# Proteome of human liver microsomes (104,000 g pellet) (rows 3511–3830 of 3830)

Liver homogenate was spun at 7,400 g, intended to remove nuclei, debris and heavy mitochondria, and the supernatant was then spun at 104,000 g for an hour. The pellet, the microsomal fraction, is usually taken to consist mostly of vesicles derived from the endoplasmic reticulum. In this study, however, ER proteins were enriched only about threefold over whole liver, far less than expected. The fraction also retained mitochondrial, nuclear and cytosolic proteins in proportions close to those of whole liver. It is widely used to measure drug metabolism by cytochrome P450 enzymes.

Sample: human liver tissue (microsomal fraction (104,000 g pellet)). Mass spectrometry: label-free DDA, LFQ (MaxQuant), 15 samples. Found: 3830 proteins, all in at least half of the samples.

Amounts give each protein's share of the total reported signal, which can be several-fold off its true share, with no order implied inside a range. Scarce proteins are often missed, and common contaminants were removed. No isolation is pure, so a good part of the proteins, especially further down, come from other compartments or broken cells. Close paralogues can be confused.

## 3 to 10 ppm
Gene name	Protein name
ABCG5	ATP-binding cassette sub-family G member 5
ACOT8	Acyl-coenzyme A thioesterase 8
ADA	Adenosine deaminase
ADD3	Gamma-adducin
AKT2	RAC-beta serine/threonine-protein kinase
ANGPTL6	Angiopoietin-related protein 6
ANP32E	Acidic leucine-rich nuclear phosphoprotein 32 family member E
ASCC1	Activating signal cointegrator 1 complex subunit 1
ATP9A	Probable phospholipid-transporting ATPase IIA
B4GALT7	Beta-1,4-galactosyltransferase 7
BAG5	BAG family molecular chaperone regulator 5
BORCS5	BLOC-1-related complex subunit 5
CHTOP	Chromatin target of PRMT1 protein
CLN6	Ceroid-lipofuscinosis neuronal protein 6
CTPS2	CTP synthase 2
D2HGDH	D-2-hydroxyglutarate dehydrogenase, mitochondrial
DCTN6	Dynactin subunit 6
DENND1A	DENN domain-containing protein 1A
DIPK2A	Divergent protein kinase domain 2A
DPY19L4	Probable C-mannosyltransferase DPY19L4
ELMO2	Engulfment and cell motility protein 2
ELP3	Elongator complex protein 3
FABP5	Fatty acid-binding protein 5
GALNS	N-acetylgalactosamine-6-sulfatase
GGCT	Gamma-glutamylcyclotransferase
GLCE	D-glucuronyl C5-epimerase
GPC6	Glypican-6
GPRC5C	G-protein coupled receptor family C group 5 member C
GRN	Progranulin
GSTT2B/GSTT2	Glutathione S-transferase theta-2B
IDUA	Alpha-L-iduronidase
IGFBP2	Insulin-like growth factor-binding protein 2
IGHD	Immunoglobulin heavy constant delta
KLB	Beta-klotho
KLHDC10	Kelch domain-containing protein 10
LRRC8A	Volume-regulated anion channel subunit LRRC8A
LSM4	U6 snRNA-associated Sm-like protein LSm4
LYVE1	Lymphatic vessel endothelial hyaluronic acid receptor 1
MAP2K2	Dual specificity mitogen-activated protein kinase kinase 2
MRPL28	Large ribosomal subunit protein bL28m
MRPL48	Large ribosomal subunit protein mL48
MYO5B	Unconventional myosin-Vb
NDC1	Nucleoporin NDC1
NEDD8	Ubiquitin-like protein NEDD8
NPEPL1	Probable aminopeptidase NPEPL1
NUB1	NEDD8 ultimate buster 1
PALLD	Palladin
PDCD5	Programmed cell death protein 5
PDLIM2	PDZ and LIM domain protein 2
PMM2	Phosphomannomutase 2
PPIC	Peptidyl-prolyl cis-trans isomerase C
PPP6C	Serine/threonine-protein phosphatase 6 catalytic subunit
PTGS1	Prostaglandin G/H synthase 1
PURB	Transcriptional regulator protein Pur-beta
QSOX2	Sulfhydryl oxidase 2
RAB4B	Ras-related protein Rab-4B
RANGAP1	Ran GTPase-activating protein 1
SARAF	Store-operated calcium entry-associated regulatory factor
SDC2	Syndecan-2
SEMA4G	Semaphorin-4G
SERPINA10	Protein Z-dependent protease inhibitor
SF3A3	Splicing factor 3A subunit 3
SH3BGRL	Adapter SH3BGRL
SIGLEC7	Sialic acid-binding Ig-like lectin 7
SLC12A9	Solute carrier family 12 member 9
SLC16A7	Monocarboxylate transporter 2
SLC28A1	Sodium/nucleoside cotransporter 1
SLC5A6	Sodium-dependent multivitamin transporter
SOWAHC	Ankyrin repeat domain-containing protein SOWAHC
STARD5	StAR-related lipid transfer protein 5
STAU2	Double-stranded RNA-binding protein Staufen homolog 2
STX10	Syntaxin-10
STX11	Syntaxin-11
TBC1D5	TBC1 domain family member 5
TDRKH	Tudor and KH domain-containing protein
TP53RK	EKC/KEOPS complex subunit TP53RK
TRAPPC13	Trafficking protein particle complex subunit 13
TRMT10C	tRNA methyltransferase 10 homolog C
TUBB3	Tubulin beta-3 chain
WDR48	WD repeat-containing protein 48
ZFR	Zinc finger RNA-binding protein

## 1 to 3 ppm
Gene	Description
ABCF2	ATP-binding cassette sub-family F member 2
ABHD17B	Alpha/beta hydrolase domain-containing protein 17B
ABHD5	1-acylglycerol-3-phosphate O-acyltransferase ABHD5
ADGRL2	Adhesion G protein-coupled receptor L2
ADIRF	Adipogenesis regulatory factor
AGFG2	Arf-GAP domain and FG repeat-containing protein 2
AGO2	Protein argonaute-2
AHSA1	Activator of 90 kDa heat shock protein ATPase homolog 1
AKAP13	A-kinase anchor protein 13
AKR1B1	Aldo-keto reductase family 1 member B1
AKT1	RAC-alpha serine/threonine-protein kinase
APOBR	Apolipoprotein B receptor
ARFGAP1	ADP-ribosylation factor GTPase-activating protein 1
ARFGEF1	Brefeldin A-inhibited guanine nucleotide-exchange protein 1
ARFRP1	ADP-ribosylation factor-related protein 1
ARMC8	Armadillo repeat-containing protein 8
ARMT1	Damage-control phosphatase ARMT1
ATG3	Ubiquitin-like-conjugating enzyme ATG3
ATP1B3	Sodium/potassium-transporting ATPase subunit beta-3
B3GALT6	Beta-1,3-galactosyltransferase 6
B3GLCT	Beta-1,3-glucosyltransferase
BCAS3	BCAS3 microtubule associated cell migration factor
BCCIP	BRCA2 and CDKN1A-interacting protein
BECN1	Beclin-1
BLM	RecQ-like DNA helicase BLM
BLTP2	Bridge-like lipid transfer protein family member 2
C2CD2L	Phospholipid transfer protein C2CD2L
C2CD5	C2 domain-containing protein 5
C6orf47	Uncharacterized protein C6orf47
C6orf89	Bombesin receptor-activated protein C6orf89
CAMK2G	Calcium/calmodulin-dependent protein kinase type II subunit gamma
CASP1	Caspase-1
CCDC167	Coiled-coil domain-containing protein 167
CCNY	Cyclin-Y
CDHR2	Cadherin-related family member 2
CEACAM6	Cell adhesion molecule CEACAM6
CERS6	Ceramide synthase 6
CERT1	Ceramide transfer protein
CFHR5	Complement factor H-related protein 5
CHI3L1	Chitinase-3-like protein 1
CHST14	Carbohydrate sulfotransferase 14
CIB1	Calcium and integrin-binding protein 1
CKAP5	Cytoskeleton-associated protein 5
CLDND1	Claudin domain-containing protein 1
CLEC3B	Tetranectin
CLN3	Battenin
CLN5	Bis(monoacylglycero)phosphate synthase CLN5
CLNS1A	Methylosome subunit pICln
CLPP	ATP-dependent Clp protease proteolytic subunit, mitochondrial
CNOT10	CCR4-NOT transcription complex subunit 10
CNOT9	CCR4-NOT transcription complex subunit 9
COL1A1	Collagen alpha-1(I) chain
COPZ2	Coatomer subunit zeta-2
CRYM	Ketimine reductase mu-crystallin
CTBS	Di-N-acetylchitobiase
DAAM1	Disheveled-associated activator of morphogenesis 1
DBH	Dopamine beta-hydroxylase
DCTN5	Dynactin subunit 5
EBAG9	Receptor-binding cancer antigen expressed on SiSo cells
EEPD1	Endonuclease/exonuclease/phosphatase family domain-containing protein 1
EFL1	Elongation factor-like GTPase 1
EIF4G3	Eukaryotic translation initiation factor 4 gamma 3
EMC6	ER membrane protein complex subunit 6
ESAM	Endothelial cell-selective adhesion molecule
F13A1	Coagulation factor XIII A chain
FAM120C	Constitutive coactivator of PPAR-gamma-like protein 2
FBXO7	F-box only protein 7
FCHO2	F-BAR domain only protein 2
FIBP	Acidic fibroblast growth factor intracellular-binding protein
FLVCR2	Choline/ethanolamine transporter FLVCR2
FMO1	Flavin-containing monooxygenase 1
FUCA2	Plasma alpha-L-fucosidase
GALK2	N-acetylgalactosamine kinase
GAS2	Growth arrest-specific protein 2
GDAP1	Ganglioside-induced differentiation-associated protein 1
GET1	Guided entry of tail-anchored proteins factor 1
GGACT	Gamma-glutamylaminecyclotransferase
GLA	Alpha-galactosidase A
GMPS	GMP synthase [glutamine-hydrolyzing]
GOLGA7	Golgin subfamily A member 7
GPX2	Glutathione peroxidase 2
HDGFL2	Hepatoma-derived growth factor-related protein 2
HGFAC	Hepatocyte growth factor activator serine protease
HGS	Hepatocyte growth factor-regulated tyrosine kinase substrate
HNRNPLL	Heterogeneous nuclear ribonucleoprotein L-like
HSPA14	Heat shock 70 kDa protein 14
HYAL1	Hyaluronidase-1
ICMT	Protein-S-isoprenylcysteine O-methyltransferase
IFI16	Gamma-interferon-inducible protein 16
IGHV4-28	Immunoglobulin heavy variable 4-28
IGHV5-51	Immunoglobulin heavy variable 5-51
IGKC	
IMPACT	Protein IMPACT
INHBE	Inhibin beta E chain
KPNA4	Importin subunit alpha-3
LAMC1	Laminin subunit gamma-1
LEPR	Leptin receptor
LSM1	U6 snRNA-associated Sm-like protein LSm1
LSM8	U6 snRNA-associated Sm-like protein LSm8
LZIC	Protein LZIC
MACO1	Macoilin
MAEA	E3 ubiquitin-protein transferase MAEA
MANEA	Glycoprotein endo-alpha-1,2-mannosidase
MAPK3	Mitogen-activated protein kinase 3
MCC	Colorectal mutant cancer protein
MFSD8	Major facilitator superfamily domain-containing protein 8
MLX	Max-like protein X
MMP15	Matrix metalloproteinase-15
MPI	Mannose-6-phosphate isomerase
MRM3	rRNA methyltransferase 3, mitochondrial
MRPL13	Large ribosomal subunit protein uL13m
MRPL22	Large ribosomal subunit protein uL22m
MRPL40	Large ribosomal subunit protein mL40
MRPL41	Large ribosomal subunit protein mL41
MRPS26	Small ribosomal subunit protein mS26
MRPS35	Small ribosomal subunit protein mS35
MRPS5	Small ribosomal subunit protein uS5m
MTX3	Metaxin-3
MYBBP1A	Myb-binding protein 1A
NARS2	Asparaginyl-tRNA synthetase
NDUFAF1	Complex I intermediate-associated protein 30, mitochondrial
NFXL1	NF-X1-type zinc finger protein NFXL1
NLE1	Notchless protein homolog 1
NLN	Neurolysin, mitochondrial
NMNAT1	Nicotinamide/nicotinic acid mononucleotide adenylyltransferase 1
NOLC1	Nucleolar and coiled-body phosphoprotein 1
NOP2	28S rRNA (cytosine(4447)-C(5))-methyltransferase
NRAS/HRAS	GTPase NRas
NT5DC1	5'-nucleotidase domain-containing protein 1
NUDT12	NAD-capped RNA hydrolase NUDT12
NUDT19	Acyl-coenzyme A diphosphatase NUDT19
NUDT9	ADP-ribose pyrophosphatase, mitochondrial
NUP214	Nuclear pore complex protein Nup214
NUP98	Nuclear pore complex protein Nup98-Nup96
OAT	Ornithine aminotransferase, mitochondrial
OGFR	Opioid growth factor receptor
OLFML1	Olfactomedin-like protein 1
OSBPL9	Oxysterol-binding protein-related protein 9
OXNAD1	Oxidoreductase NAD-binding domain-containing protein 1
OXSM	3-oxoacyl-[acyl-carrier-protein] synthase, mitochondrial
PAFAH1B2	Platelet-activating factor acetylhydrolase IB subunit alpha2
PAFAH1B3	Platelet-activating factor acetylhydrolase IB subunit alpha1
PALM2AKAP2	PALM2-AKAP2 fusion protein
PAN2	PAN2-PAN3 deadenylation complex catalytic subunit PAN2
PARS2	Probable proline--tRNA ligase, mitochondrial
PATL1	Protein PAT1 homolog 1
PDK4	[Pyruvate dehydrogenase (acetyl-transferring)] kinase isozyme 4, mitochondrial
PEX26	Peroxisome assembly protein 26
PIEZO1	Piezo-type mechanosensitive ion channel component 1
PIP4P1	Type 1 phosphatidylinositol 4,5-bisphosphate 4-phosphatase
PLD1	Phospholipase D1
PLSCR1	Phospholipid scramblase 1
PLTP	Phospholipid transfer protein
POLR2H	DNA-directed RNA polymerases I, II, and III subunit RPABC3
PPM1L	Protein phosphatase 1L
PPME1	Protein phosphatase methylesterase 1
PRKAR2B	cAMP-dependent protein kinase type II-beta regulatory subunit
PRPF31	U4/U6 small nuclear ribonucleoprotein Prp31
PRRC2C	Protein PRRC2C
PSMG1	Proteasome assembly chaperone 1
PSTPIP2	Proline-serine-threonine phosphatase-interacting protein 2
PTX3	Pentraxin-related protein PTX3
RAE1	mRNA export factor RAE1
RBCK1	RanBP-type and C3HC4-type zinc finger-containing protein 1
RBM47	RNA-binding protein 47
RBX1	E3 ubiquitin-protein ligase RBX1
REPS1	RalBP1-associated Eps domain-containing protein 1
RNF123	E3 ubiquitin-protein ligase RNF123
RNF31	E3 ubiquitin-protein ligase RNF31
RNFT1	E3 ubiquitin-protein ligase RNFT1
RPRD1B	Regulation of nuclear pre-mRNA domain-containing protein 1B
RTN4IP1	NAD(P)H oxidoreductase RTN4IP1, mitochondrial
RWDD4	RWD domain-containing protein 4
SARNP	SAP domain-containing ribonucleoprotein
SCPEP1	Retinoid-inducible serine carboxypeptidase
SERPINE1	Plasminogen activator inhibitor 1
SF3B4	Splicing factor 3B subunit 4
SGCD	Delta-sarcoglycan
SGSH	N-sulphoglucosamine sulphohydrolase
SH3GL1	Endophilin-A2
SHTN1	Shootin-1
SIDT2	SID1 transmembrane family member 2
SLC25A12	Electrogenic aspartate/glutamate antiporter SLC25A12, mitochondrial
SLC25A44	Solute carrier family 25 member 44
SLC35B3	Adenosine 3'-phospho 5'-phosphosulfate transporter 2
SLC35C1	GDP-fucose transporter 1
SLC49A4	Solute carrier family 49 member 4
SMAD2	Mothers against decapentaplegic homolog 2
SMAP	Small acidic protein
SNRPB2	U2 small nuclear ribonucleoprotein B''
SNTB2	Beta-2-syntrophin
SNU13	NHP2-like protein 1
SORT1	Sortilin
SPATA20	Spermatogenesis-associated protein 20
SPTLC2	Serine palmitoyltransferase 2
SRRM2	Serine/arginine repetitive matrix protein 2
ST7	Suppressor of tumorigenicity 7 protein
STAM2	Signal transducing adapter molecule 2
STARD3NL	STARD3 N-terminal-like protein
SULT1A4/SULT1A3	Sulfotransferase 1A4
SUPV3L1	ATP-dependent RNA helicase SUPV3L1, mitochondrial
TBCB	Tubulin-folding cofactor B
TFB2M	Dimethyladenosine transferase 2, mitochondrial
THOP1	Thimet oligopeptidase
THYN1	Thymocyte nuclear protein 1
TJP3	Tight junction protein ZO-3
TOP2B	DNA topoisomerase 2-beta
TOP3B	DNA topoisomerase 3-beta-1
TP53I11	Tumor protein p53-inducible protein 11
TPCN1	Two pore channel protein 1
TPRG1L	Tumor protein p63-regulated gene 1-like protein
TRAPPC2L	Trafficking protein particle complex subunit 2-like protein
TRAPPC6B	Trafficking protein particle complex subunit 6B
TRIP12	E3 ubiquitin-protein ligase TRIP12
TRIP4	Activating signal cointegrator 1
TXNDC9	Thioredoxin domain-containing protein 9
UBXN6	UBX domain-containing protein 6
UPF3B	Regulator of nonsense transcripts 3B
UQCC1	Ubiquinol-cytochrome c reductase complex assembly factor 1
USP12	Ubiquitin carboxyl-terminal hydrolase 12
USP47	Ubiquitin carboxyl-terminal hydrolase 47
USP8	Ubiquitin carboxyl-terminal hydrolase 8
VAMP2	Vesicle-associated membrane protein 2
VPS28	Vacuolar protein sorting-associated protein 28 homolog
WDR44	WD repeat-containing protein 44
WWP1	NEDD4-like E3 ubiquitin-protein ligase WWP1
ZFYVE21	Zinc finger FYVE domain-containing protein 21
ZYX	Zyxin

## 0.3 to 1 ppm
Gene	Description
ANKRD44	Serine/threonine-protein phosphatase 6 regulatory ankyrin repeat subunit B
CRADD	Death domain-containing protein CRADD
IGFBP7	Insulin-like growth factor-binding protein 7
IPO4	Importin-4
LPXN	Leupaxin
NPL	N-acetylneuraminate lyase
NUDT4	Diphosphoinositol polyphosphate phosphohydrolase 2
RANBP6	Ran-binding protein 6
REPIN1	DNA-binding protein REPIN1
SRSF4	Serine/arginine-rich splicing factor 4
SSRP1	FACT complex subunit SSRP1